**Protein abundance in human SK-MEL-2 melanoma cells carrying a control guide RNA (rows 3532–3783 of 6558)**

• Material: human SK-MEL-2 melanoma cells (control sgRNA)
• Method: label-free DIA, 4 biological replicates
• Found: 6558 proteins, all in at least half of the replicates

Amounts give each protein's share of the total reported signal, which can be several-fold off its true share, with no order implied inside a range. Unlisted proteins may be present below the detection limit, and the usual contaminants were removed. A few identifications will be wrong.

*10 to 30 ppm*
• Activator of basal transcription 1 (ABT1) [Q9ULW3]
• Peroxisomal acyl-coenzyme A oxidase 1 (ACOX1) [Q15067]
• Acetyl-coenzyme A synthetase 2-like, mitochondrial (ACSS1) [Q9NUB1]
• Acetyl-coenzyme A synthetase, cytoplasmic (ACSS2) [Q9NR19]
• Actin-related protein 10 (ACTR10) [Q9NZ32]
• Disintegrin and metalloproteinase domain-containing protein 17 (ADAM17) [P78536]
• A-kinase anchor protein 17A (AKAP17A) [Q02040]
• Alpha-1,2-mannosyltransferase ALG9 (ALG9) [Q9H6U8]
• Ankyrin repeat and KH domain-containing protein 1 (ANKHD1) [Q8IWZ3]
• tRNA endonuclease ANKZF1 (ANKZF1) [Q9H8Y5]
• AP-3 complex subunit mu-1 (AP3M1) [Q9Y2T2]
• MICOS complex subunit MIC27 (APOOL) [Q6UXV4]
• Arf-GAP with Rho-GAP domain, ANK repeat and PH domain-containing protein 1 (ARAP1) [Q96P48]
• AT-rich interactive domain-containing protein 1A (ARID1A) [O14497]
• Ankyrin repeat and SOCS box protein 9 (ASB9) [Q96DX5]
• Ubiquitin-like modifier-activating enzyme ATG7 (ATG7) [O95352]
• Calcium-transporting ATPase type 2C member 1 (ATP2C1) [P98194]
• Ataxin-3 (ATXN3) [P54252]
• Beta-2-microglobulin (B2M) [P61769]
• BPTF-associated chromatin complex component 1 (BACC1) [Q8IXM2]
• Mitochondrial chaperone BCS1 (BCS1L) [Q9Y276]
• BET1-like protein (BET1L) [Q9NYM9]
• Bleomycin hydrolase (BLMH) [Q13867]
• Cytoplasmic tyrosine-protein kinase BMX (BMX) [P51813]
• Biorientation of chromosomes in cell division protein 1-like 1 (BOD1L1) [Q8NFC6]
• BolA-like protein 3 (BOLA3) [Q53S33]
• BUD13 homolog (BUD13) [Q9BRD0]
• UPF0488 protein C8orf33 (C8orf33) [Q9H7E9]
• Caveolae-associated protein 2 (CAVIN2) [O95810]
• Complement decay-accelerating factor (CD55) [P08174]
• Cyclin-dependent kinase 2-associated protein 1 (CDK2AP1/CDK2AP2) [O14519]
• Cyclin-dependent kinase 7 (CDK7) [P50613]
• Centromere protein M (CENPM) [Q9NSP4]
• Centrosomal protein of 41 kDa (CEP41) [Q9BYV8]
• Choline/ethanolaminephosphotransferase 1 (CEPT1) [Q9Y6K0]
• Ceramide transfer protein (CERT1) [Q9Y5P4]
• Centrin-2 (CETN2) [P41208]
• Polyribonucleotide 5'-hydroxyl-kinase Clp1 (CLP1) [Q92989]
• CCR4-NOT transcription complex subunit 9 (CNOT9) [Q92600]
• Conserved oligomeric Golgi complex subunit 5 (COG5) [Q9UP83]
• Conserved oligomeric Golgi complex subunit 7 (COG7) [P83436]
• COMM domain-containing protein 9 (COMMD9) [Q9P000]
• Ubiquinone biosynthesis O-methyltransferase, mitochondrial (COQ3) [Q9NZJ6]
• Cytochrome c oxidase assembly protein COX19 (COX19) [Q49B96]
• Carnitine O-palmitoyltransferase 2, mitochondrial (CPT2) [P23786]
• Cyclic AMP-responsive element-binding protein 3-like protein 3 (CREB3L3) [Q68CJ9]
• Granulocyte-macrophage colony-stimulating factor receptor subunit alpha (CSF2RA) [P15509]
• Casein kinase I isoform delta (CSNK1D) [P48730]
• Collagen triple helix repeat-containing protein 1 (CTHRC1) [Q96CG8]
• Pro-cathepsin H (CTSH) [P09668]
• Uncharacterized protein CXorf38 (CXorf38) [Q8TB03]
• Plasma membrane ascorbate-dependent reductase CYBRD1 (CYBRD1) [Q53TN4]
• D-2-hydroxyglutarate dehydrogenase, mitochondrial (D2HGDH) [Q8N465]
• Dynactin subunit 6 (DCTN6) [O00399]
• ATP-dependent RNA helicase DDX55 (DDX55) [Q8NHQ9]
• Decreased expression in renal and prostate cancer protein (DERPC) [P0CG12]
• Dehydrogenase/reductase SDR family member 11 (DHRS11) [Q6UWP2]
• Disks large homolog 1 (DLG1) [Q12959]
• Disks large-associated protein 5 (DLGAP5) [Q15398]
• Dedicator of cytokinesis protein 10 (DOCK10) [Q96BY6]
• Protein DPCD (DPCD) [Q9BVM2]
• Engulfment and cell motility protein 2 (ELMO2) [Q96JJ3]
• ELMO domain-containing protein 2 (ELMOD2) [Q8IZ81]
• Elongator complex protein 3 (ELP3) [Q9H9T3]
• Endoglin (ENG) [P17813]
• Electron transfer flavoprotein-ubiquinone oxidoreductase, mitochondrial (ETFDH) [Q16134]
• Exocyst complex component 5 (EXOC5) [O00471]
• Gastrotropin (FABP6) [P51161]
• Fatty acid-binding protein, brain (FABP7) [O15540]
• Constitutive coactivator of peroxisome proliferator-activated receptor gamma (FAM120B) [Q96EK7]
• F-box/LRR-repeat protein 12 (FBXL12) [Q9NXK8]
• F-box/LRR-repeat protein 6 (FBXL6) [Q8N531]
• F-box only protein 7 (FBXO7) [Q9Y3I1]
• Fc receptor-like A (FCRLA) [Q7L513]
• Tyrosine-protein kinase Fer (FER) [P16591]
• Peptidyl-prolyl cis-trans isomerase FKBP7 (FKBP7) [Q9Y680]
• Ferritin light chain (FTL) [P02792]
• tRNA (cytidine(32)/guanosine(34)-2'-O)-methyltransferase (FTSJ1) [Q9UET6]
• Gamma-aminobutyric acid receptor-associated protein (GABARAP) [O95166]
• DNA replication complex GINS protein PSF2 (GINS2) [Q9Y248]
• DNA replication complex GINS protein PSF3 (GINS3) [Q9BRX5]
• mRNA export factor GLE1 (GLE1) [Q53GS7]
• Golgi SNAP receptor complex member 2 (GOSR2) [O14653]
• Glycerol-3-phosphate acyltransferase 3 (GPAT3) [Q53EU6]
• Golgi pH regulator A (GPR89A/GPR89B) [B7ZAQ6]
• GRIP1-associated protein 1 (GRIPAP1) [Q4V328]
• General transcription factor IIH subunit 2 (GTF2H2) [Q13888]
• General transcription factor 3C polypeptide 4 (GTF3C4) [Q9UKN8]
• HAUS augmin-like complex subunit 6 (HAUS6) [Q7Z4H7]
• HCLS1-associated protein X-1 (HAX1) [O00165]
• Haloacid dehalogenase-like hydrolase domain-containing 5 (HDHD5) [Q9BXW7]
• HEAT repeat-containing protein 3 (HEATR3) [Q7Z4Q2]
• E3 ubiquitin-protein ligase HECTD1 (HECTD1) [Q9ULT8]
• E3 ISG15--protein ligase HERC5 (HERC5) [Q9UII4]
• Interferon-induced protein with tetratricopeptide repeats 5 (IFIT5) [Q13325]
• Integrator complex subunit 4 (INTS4) [Q96HW7]
• Integrator complex subunit 8 (INTS8) [Q75QN2]
• Probable E3 ubiquitin-protein ligase IRF2BPL (IRF2BPL) [Q9H1B7]
• Isochorismatase domain-containing protein 2 (ISOC2) [Q96AB3]
• Integrin alpha-4 (ITGA4) [P13612]
• Protein ITPRID2 (ITPRID2) [P28290]
• Histone acetyltransferase KAT7 (KAT7) [O95251]
• Lysine-rich nucleolar protein 1 (KNOP1) [Q1ED39]
• Small kinetochore-associated protein (KNSTRN) [Q9Y448]
• Lethal(2) giant larvae protein homolog 1 (LLGL1) [Q15334]
• Endoplasmic reticulum junction formation protein lunapark (LNPK) [Q9C0E8]
• E3 ubiquitin-protein ligase LRSAM1 (LRSAM1) [Q6UWE0]
• E3 ubiquitin-protein ligase listerin (LTN1) [O94822]
• LYR motif-containing protein 2 (LYRM2) [Q9NU23]
• Leucine zipper putative tumor suppressor 1 (LZTS1) [Q9Y250]
• Dual specificity mitogen-activated protein kinase kinase 6 (MAP2K6) [P52564]
• Mitogen-activated protein kinase 14 (MAPK14) [Q16539]
• Microtubule-associated protein RP/EB family member 3 (MAPRE3) [Q9UPY8]
• Methionine--tRNA ligase, mitochondrial (MARS2) [Q96GW9]
• Germinal-center associated nuclear protein (MCM3AP) [O60318]
• Mediator of RNA polymerase II transcription subunit 1 (MED1) [Q15648]
• Mediator of RNA polymerase II transcription subunit 25 (MED25) [Q71SY5]
• N(6)-adenosine-methyltransferase non-catalytic subunit METTL14 (METTL14) [Q9HCE5]
• Mitofusin-2 (MFN2) [O95140]
• Lysosomal dipeptide transporter MFSD1 (MFSD1) [Q9H3U5]
• [F-actin]-monooxygenase MICAL3 (MICAL3) [Q7RTP6]
• DNA mismatch repair protein Mlh1 (MLH1) [P40692]
• Malonyl-CoA decarboxylase, mitochondrial (MLYCD) [O95822]
• Motile sperm domain-containing protein 2 (MOSPD2) [Q8NHP6]
• rRNA methyltransferase 1, mitochondrial (MRM1) [Q6IN84]
• Small ribosomal subunit protein uS11m (MRPS11) [P82912]
• Small ribosomal subunit protein uS17m (MRPS17) [Q9Y2R5]
• Protein misato homolog 1 (MSTO1) [Q9BUK6]
• 5-formyltetrahydrofolate cyclo-ligase (MTHFS) [P49914]
• Serine/threonine-protein kinase mTOR (MTOR) [P42345]
• Myosin light chain 6B (MYL6B) [P14649]
• Unconventional myosin-Va (MYO5A) [Q9Y4I1]
• N-alpha-acetyltransferase 35, NatC auxiliary subunit (NAA35) [Q5VZE5]
• NGFI-A-binding protein 2 (NAB2) [Q15742]
• Putative nascent polypeptide-associated complex subunit alpha-like protein (NACA4P) [Q9BZK3]
• Alpha-N-acetylglucosaminidase (NAGLU) [P54802]
• Nibrin (NBN) [O60934]
• Protein NDRG1 (NDRG1) [Q92597]
• Protein arginine methyltransferase NDUFAF7, mitochondrial (NDUFAF7) [Q7L592]
• Protein NipSnap homolog 3A (NIPSNAP3A) [Q9UFN0]
• NACHT, LRR and PYD domains-containing protein 2 (NLRP2) [Q9NX02]
• NOP protein chaperone 1 (NOPCHAP1) [Q8N5I9]
• Neuropilin-2 (NRP2) [O60462]
• Bis(5'-nucleosyl)-tetraphosphatase [asymmetrical] (NUDT2) [P50583]
• Protein numb homolog (NUMB) [P49757]
• 2'-5'-oligoadenylate synthase 3 (OAS3) [Q9Y6K5]
• Origin recognition complex subunit 2 (ORC2) [Q13416]
• Origin recognition complex subunit 5 (ORC5) [O43913]
• tRNA N6-adenosine threonylcarbamoyltransferase, mitochondrial (OSGEPL1) [Q9H4B0]
• Bifunctional 3'-phosphoadenosine 5'-phosphosulfate synthase 2 (PAPSS2) [O95340]
• PCI domain-containing protein 2 (PCID2) [Q5JVF3]
• p53 and DNA damage-regulated protein 1 (PDRG1) [Q9NUG6]
• Peroxisomal membrane protein PEX16 (PEX16) [Q9Y5Y5]
• Peroxisomal biogenesis factor 3 (PEX3) [P56589]
• PHD finger protein 14 (PHF14) [O94880]
• PIH1 domain-containing protein 1 (PIH1D1) [Q9NWS0]
• PIN2/TERF1-interacting telomerase inhibitor 1 (PINX1) [Q96BK5]
• Serine/threonine-protein kinase N2 (PKN2) [Q16513]
• Perilipin-4 (PLIN4) [Q96Q06]
• Myelin proteolipid protein (PLP1) [P60201]
• Patatin-like phospholipase domain-containing protein 6 (PNPLA6) [Q8IY17]
• DNA polymerase beta (POLB) [P06746]
• DNA-directed RNA polymerase III subunit RPC1 (POLR3A) [O14802]
• DNA-directed RNA polymerase III subunit RPC6 (POLR3F) [Q9H1D9]
• Serine/threonine-protein phosphatase 2A catalytic subunit beta isoform (PPP2CB) [P62714]
• Serine/threonine-protein phosphatase 2A 56 kDa regulatory subunit alpha isoform (PPP2R5A) [Q15172]
• Serine/threonine-protein kinase PRP4 homolog (PRP4K) [Q13523]
• Protein prenyltransferase alpha subunit repeat-containing protein 1 (PTAR1) [Q7Z6K3]
• Receptor-type tyrosine-protein phosphatase S (PTPRS) [Q13332]
• Pumilio homolog 2 (PUM2) [Q8TB72]
• Glutamyl-tRNA(Gln) amidotransferase subunit A, mitochondrial (QRSL1) [Q9H0R6]
• Rab GTPase-activating protein 1 (RABGAP1) [Q9Y3P9]
• Rab-like protein 3 (RABL3) [Q5HYI8]
• RNA binding protein fox-1 homolog 2 (RBFOX2/RBFOX1) [O43251]
• Probable RNA-binding protein 19 (RBM19) [Q9Y4C8]
• Recombining binding protein suppressor of hairless (RBPJ) [Q06330]
• REST corepressor 1 (RCOR1) [Q9UKL0]
• Receptor expression-enhancing protein 4 (REEP4) [Q9H6H4]
• DNA-binding protein REPIN1 (REPIN1) [Q9BWE0]
• Reticulophagy regulator 3 (RETREG3) [Q86VR2]
• RAD50-interacting protein 1 (RINT1) [Q6NUQ1]
• E3 ubiquitin-protein ligase RNF31 (RNF31) [Q96EP0]
• mRNA-capping enzyme (RNGTT) [O60942]
• Remodeling and spacing factor 1 (RSF1) [Q96T23]
• Protein S100-A1 (S100A1) [P23297]
• Secretory carrier-associated membrane protein 4 (SCAMP4) [Q969E2]
• Selenocysteine lyase (SCLY) [Q96I15]
• N-terminal kinase-like protein (SCYL1) [Q96KG9]
• Succinate dehydrogenase cytochrome b560 subunit, mitochondrial (SDHC) [Q99643]
• Small glutamine-rich tetratricopeptide repeat-containing protein beta (SGTB) [Q96EQ0]
• Histone RNA hairpin-binding protein (SLBP) [Q14493]
• Natural resistance-associated macrophage protein 2 (SLC11A2) [P49281]
• Electrogenic aspartate/glutamate antiporter SLC25A12, mitochondrial (SLC25A12) [O75746]
• Sulfate transporter (SLC26A2) [P50443]
• Probable RNA polymerase II nuclear localization protein SLC7A6OS (SLC7A6OS) [Q96CW6]
• Pre-mRNA-splicing factor SLU7 (SLU7) [O95391]
• Sphingomyelin phosphodiesterase 4 (SMPD4) [Q9NXE4]
• Sorting nexin-30 (SNX30) [Q5VWJ9]
• Transcription factor SOX-6 (SOX6) [P35712]
• SPATS2-like protein (SPATS2L) [Q9NUQ6]
• Serine palmitoyltransferase 2 (SPTLC2) [O15270]
• Sulfiredoxin-1 (SRXN1) [Q9BYN0]
• Serine/threonine-protein kinase 38 (STK38) [Q15208]
• Sin3 histone deacetylase corepressor complex component SDS3 (SUDS3) [Q9H7L9]
• Formylglycine-generating enzyme (SUMF1) [Q8NBK3]
• Supervillin (SVIL) [O95425]
• Serine/threonine-protein kinase TAO3 (TAOK3) [Q9H2K8]
• TBC1 domain family member 24 (TBC1D24) [Q9ULP9]
• TBC1 domain family member 4 (TBC1D4/TBC1D1) [O60343]
• TBC1 domain family member 8B (TBC1D8B) [Q0IIM8]
• TATA box-binding protein-like 1 (TBPL1) [P62380]
• Tudor domain-containing protein 7 (TDRD7) [Q8NHU6]
• Mitochondrial import inner membrane translocase subunit Tim29 (TIMM29) [Q9BSF4]
• Tight junction protein 2 (TJP2) [Q9UDY2]
• Protein lifeguard 3 (TMBIM1) [Q969X1]
• Transmembrane protein 115 (TMEM115) [Q12893]
• Transmembrane protein 179B (TMEM179B) [Q7Z7N9]
• Transmembrane protein 208 (TMEM208) [Q9BTX3]
• Transmembrane protein 223 (TMEM223) [A0PJW6]
• Mechanosensitive cation channel TMEM63A (TMEM63A) [O94886]
• Proton-transporting V-type ATPase complex assembly regulator TMEM9 (TMEM9) [Q9P0T7]
• TRAF2 and NCK-interacting protein kinase (TNIK) [Q9UKE5]
• TOX high mobility group box family member 4 (TOX4) [O94842]
• Quinone oxidoreductase PIG3 (TP53I3) [Q53FA7]
• EKC/KEOPS complex subunit TPRKB (TPRKB) [Q9Y3C4]
• Translocating chain-associated membrane protein 1 (TRAM1) [Q15629]
• Activating signal cointegrator 1 (TRIP4) [Q15650]
• TSC22 domain family protein 2 (TSC22D2/TSC22D1/TSC22D4) [O75157]
• Tetraspanin-6 (TSPAN6) [O43657]
• Tetratricopeptide repeat protein 17 (TTC17) [Q96AE7]
• Tetratricopeptide repeat protein 19, mitochondrial (TTC19) [Q6DKK2]
• Gamma-tubulin complex component 2 (TUBGCP2) [Q9BSJ2]
• UBX domain-containing protein 7 (UBXN7) [O94888]
• Ubiquitin carboxyl-terminal hydrolase 13 (USP13) [Q92995]
• Ubiquitin carboxyl-terminal hydrolase 3 (USP3) [Q9Y6I4]
• Vacuolar protein sorting-associated protein 53 homolog (VPS53) [Q5VIR6]
• Vacuolar protein sorting-associated protein 72 homolog (VPS72) [Q15906]
• von Willebrand factor A domain-containing protein 8 (VWA8) [A3KMH1]
• Wings apart-like protein homolog (WAPL) [Q7Z5K2]
• WD repeat-containing protein 44 (WDR44) [Q5JSH3]
• WD repeat-containing protein 91 (WDR91) [A4D1P6]
• WAS/WASL-interacting protein family member 1 (WIPF1) [O43516]
• Protein Wiz (WIZ) [O95785]
• E3 ubiquitin-protein ligase XIAP (XIAP) [P98170]
• Zinc finger CCHC domain-containing protein 17 (ZCCHC17) [Q9NP64]
• AN1-type zinc finger protein 6 (ZFAND6) [Q6FIF0]
• Zinc finger C3H1 domain-containing protein (ZFC3H1) [O60293]
• Zinc finger CCCH-type with G patch domain-containing protein (ZGPAT) [Q8N5A5]
• Zinc finger protein 428 (ZNF428) [Q96B54]
• Zinc finger protein 512 (ZNF512) [Q96ME7]
• Zinc finger protein 592 (ZNF592) [Q92610]
• Box C/D snoRNA protein 1 (ZNHIT6) [Q9NWK9]